== Mcm3 (DNA replication licensing factor MCM3), Rattus norvegicus ==

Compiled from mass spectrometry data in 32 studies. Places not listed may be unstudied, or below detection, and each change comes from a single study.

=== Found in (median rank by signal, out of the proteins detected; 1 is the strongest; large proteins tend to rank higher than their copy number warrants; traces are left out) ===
• thymus: #120 of 3800 (1 study)
• heart primordium: #250 of 7200 (1 study)
• R28 cells: #220 of 4200 (1 study)
• INS-1 cells: #290 of 5000 (1 study)
• RCS cells: #250 of 3400 (1 study)
• primitive heart tube: #380 of 7100 (1 study)
• astrocytes: #310 of 3700 (1 study)
• INS-1E cells: #430 of 6300 (2 studies, 310 to 550)
• oligodendrocyte precursor cells: #640 of 3400 (1 study)
• ovary: #650 of 2400 (1 study)
• PC12 cells: #860 of 3700 (2 studies, 570 to 1100)
• NR8383 cells: #1300 of 6000 (1 study)
• cardiomyocytes: #1400 of 4200 (2 studies, 1200 to 1500)
• cultured neuronal cells: #1700 of 6300 (1 study)
• testis: #1600 of 5600 (1 study)
• spermatocytes: #1800 of 4300 (1 study)
• lung: #2400 of 7600 (2 studies, 2300 to 2600)
• Sertoli cells: #1900 of 4400 (1 study)
• spermatids: #1900 of 4200 (1 study)
• cardiomyocyte-neuron co-culture: #1600 of 2500 (1 study)
• cardiac fibroblasts: #1800 of 2800 (1 study)
• prostate: #2400 of 3900 (1 study)
• cortical neurons: #2600 of 4700 (1 study)
• atrial cardiomyocytes: #2600 of 4400 (1 study)
• kidney: #3700 of 6200 (2 studies, 3400 to 4000)

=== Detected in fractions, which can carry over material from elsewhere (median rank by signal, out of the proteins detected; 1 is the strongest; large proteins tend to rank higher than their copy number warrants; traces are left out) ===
• INS-1E cells, nucleus: #420 of 9300 (1 study)
• INS-1E cells, cytoplasm: #410 of 6800 (1 study)
• L6 myoblasts, membranes: #900 of 6200 (1 study)
• INS-1E cells, membranes: #1900 of 9300 (1 study)

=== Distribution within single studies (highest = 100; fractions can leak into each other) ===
• testis 100, skeletal muscle 66, lung 56, kidney 29
• tumor cell spheroids 100, microvascular fragment spheroids 24, angiotumoroids 22
• fractions of INS-1E cells: nucleus 100, cytoplasm 74, whole 40, membranes 9

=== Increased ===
• neonatal rat ventricular myocytes in culture; Tbx18 transduction vs GFP transduction: 1.6× (n=5)

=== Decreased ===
• angiotumoroids of primary rat breast tumor cells co-cultured with adipose-derived microvascular fragments in low-attachment culture vs spheroids of primary rat breast tumor cells grown in low-attachment culture; angiotumoroid (tumor cells plus microvascular fragments) vs tumor cell spheroid: 3.9× (n=4)
• primary oligodendrocyte precursor cells from neonatal rat cortex, differentiated in culture; 6 days of differentiation vs undifferentiated: 3× (n=2)

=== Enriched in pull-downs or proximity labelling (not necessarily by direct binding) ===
• anti-AKAP2 immunoprecipitations from primary rat cardiac fibroblasts; AKAP2 immunoprecipitation vs control IgG: quantified only in AKAP2 IP (n=3)
• anti-HA pull-downs from rat INS-1E cells; Tent5a wild-type pull-down vs uninduced control pull-down: quantified only in Tent5a WT (n=4)
• anti-HA pull-downs from rat INS-1E cells; catalytically inactive Tent5a M1 pull-down vs uninduced control pull-down: quantified only in Tent5a M1 (n=4)

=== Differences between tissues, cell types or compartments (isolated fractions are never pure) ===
• Rattus norvegicus; cardiac fibroblasts vs cardiomyocytes: 1.6× lower (n=3)
• femoral bone tissue of rats; defect callus with scaffold vs contralateral bone, non-diabetic rats, 21 days: 2× lower (n=4)
• femoral bone tissue of rats; defect callus with scaffold vs contralateral bone, diabetic rats, 21 days: 1.9× lower (n=4)
• Rattus norvegicus INS-1E cells; membrane fraction vs total lysate: 5.3× lower (n=3)
• Rattus norvegicus INS-1E cells; nucleus vs total lysate: 2.1× higher (n=3)
• Rattus norvegicus; lung vs kidney: 1.7× higher (n=4)
• Rattus norvegicus; testis vs kidney: 3.3× higher (n=4)

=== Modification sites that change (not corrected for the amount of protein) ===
• S702 phosphorylation (D3ZFP4): differentiated rat L6 myotubes; aripiprazole vs untreated: quantified only in aripiprazole (n=4)
• T720 phosphorylation (D3ZFP4): kidney of Wistar rats; cyclosporine A (3 days) vs saline vehicle: 1.5× higher (n=4)